# Flavin-containing monooxygenase 3 (FMO3), Homo sapiens

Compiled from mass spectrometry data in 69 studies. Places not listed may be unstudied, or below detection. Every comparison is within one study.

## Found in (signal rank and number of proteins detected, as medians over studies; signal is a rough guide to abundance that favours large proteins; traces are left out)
hepatocytes — rank 100 of 3500 (7 studies, 60 to 180)
primary hepatocytes — rank 130 of 4900 (3 studies, 92 to 310)
liver — rank 140 of 4700 (21 studies, middle half 110 to 200)
liver spheroids — rank 200 of 3700 (2 studies, 110 to 290)
hepatocyte spheroids — rank 210 of 3200 (3 studies, 100 to 370)
nasal epithelium ALI culture — rank 280 of 4300 (1 study)
nasal epithelium ALI culture (Homo sapiens with Severe acute respiratory syndrome coronavirus 2) — rank 280 of 4300 (1 study)
metastatic pancreatic ductal adenocarcinoma tumor — rank 400 of 7000 (1 study)
fibroblastic foci — rank 420 of 2700 (1 study)
nasal mucosa — rank 460 of 2400 (2 studies, 400 to 520)
HepaRG cells — rank 550 of 2200 (3 studies, 540 to 630)
olfactory mucosa — rank 710 of 3300 (1 study)
liver microtissues — rank 460 of 1300 (1 study)
liver metastasis — rank 1200 of 7000 (1 study)
kidney — rank 1500 of 5400 (2 studies, 1300 to 1800)
small airway — rank 1300 of 2600 (1 study)
bone marrow mesenchymal stromal cells — rank 2300 of 5800 (1 study)
bone marrow mesenchymal stem cells — rank 1900 of 4000 (1 study)
bile duct — rank 2100 of 4600 (1 study)
tonsil — rank 1500 of 2200 (1 study)
endometrium — rank 2500 of 4000 (1 study)
adrenal gland — rank 2800 of 4900 (2 studies, 2200 to 3400)
synovial membrane — rank 3300 of 7000 (1 study)
carotid atherosclerotic plaque — rank 3100 of 4400 (1 study)
kidney cortex — rank 3700 of 6200 (1 study)
thoracic aorta — rank 4000 of 6800 (1 study)
lung — rank 4500 of 8300 (2 studies, 3900 to 5000)
osteoblasts — rank 4200 of 7100 (1 study)
breast — rank 4300 of 7300 (1 study)
exocrine pancreas — rank 4100 of 6700 (1 study)
head and neck squamous cell carcinoma tumor — rank 4900 of 9200 (1 study)
pancreatic tumor — rank 4700 of 8200 (2 studies, 3500 to 5900)

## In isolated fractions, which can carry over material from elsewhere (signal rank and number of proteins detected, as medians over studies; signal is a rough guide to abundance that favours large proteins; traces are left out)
liver, microsomes — rank 20 of 3800 (1 study)
liver, low-speed pellet — rank 98 of 3600 (1 study)
liver, RIPA-soluble fraction — rank 160 of 2200 (1 study)
liver, RIPA-insoluble fraction — rank 200 of 1600 (1 study)
liver, S9 fraction — rank 220 of 850 (1 study)

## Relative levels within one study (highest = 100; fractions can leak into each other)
HCC1954 cells 100, HCC1569 cells 16, SK-BR-3 cells 14, MCF7 cells 14, down to HCC1187 cells 11
hepatocytes 100, Kupffer cells 4, hepatic stellate cells 1
RPMI-7951 cells 100, SK-MEL-3 cells 4, G-361 cells 3, SK-MEL-1 cells 2, down to A375 cells 1
HuH-1 cells 100, SNU-387 cells 6, HLF cells 2

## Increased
osteogenic induction for 14 days vs growth medium (day 0), mock control cells, in human ASC/TERT1 adipose-derived mesenchymal stem cells carrying an empty vector: quantified only in mock day 14 (n=3)
rosiglitazone vs solvent control, in adipocytes differentiated in culture from stromal vascular fraction cells of human subcutaneous adipose tissue: 1.7x (n=7)
hepatocellular carcinoma vs intrahepatic cholangiocarcinoma on normal liver, in fresh-frozen tumour tissue from patients with liver or bile duct cancers: 15x (n=6)

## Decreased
triple-negative breast tumor vs matched adjacent non-tumor tissue, in surgically resected breast tissue from patients with triple-negative breast cancer: 2.3x (n=9)
hepatocellular carcinoma tumor vs adjacent non-tumor tissue, in liver tissue from patients with hepatocellular carcinoma: 4.3x (n=124)
hepatocellular carcinoma tumor vs matched adjacent non-tumor tissue, in liver tissue of hepatocellular carcinoma patients: 6.2x (n=8)
lymphocyte-rich hepatocellular carcinoma vs adjacent normal tissue, in formalin-fixed paraffin-embedded liver tissue from patients with hepatocellular carcinoma: 2.9x (n=13)
hepatocellular carcinoma tumor vs adjacent non-tumorous liver, in immune cell-depleted cell pellets (tumor, hepatocyte and stromal cells) from liver tissue of patients with hepatocellular carcinoma: 3.2x (n=29)
severe alcohol-related hepatitis vs healthy liver, in RIPA-soluble protein fraction of human liver tissue: 6.2x (n=11)
alcohol-related cirrhosis vs healthy liver, in RIPA-soluble protein fraction of human liver tissue: 3.3x (n=11)
severe alcohol-related hepatitis vs healthy liver, in RIPA-insoluble protein fraction of human liver tissue: 2.5x (n=11)
fibrotic honeycomb airways vs non-fibrotic control airways, in airway cells laser-microdissected from human lung tissue sections: 3.5x (n=6)

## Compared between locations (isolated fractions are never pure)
fibroblastic foci vs IPF alveoli, in laser-capture microdissected formalin-fixed lung tissue from humans: 12x higher (n=12)
hepatic stellate cells vs hepatocytes, in Homo sapiens: 760x lower (n=3)
liver sinusoidal endothelial cells vs hepatocytes, in Homo sapiens: quantified only in Hepatocytes (n=3)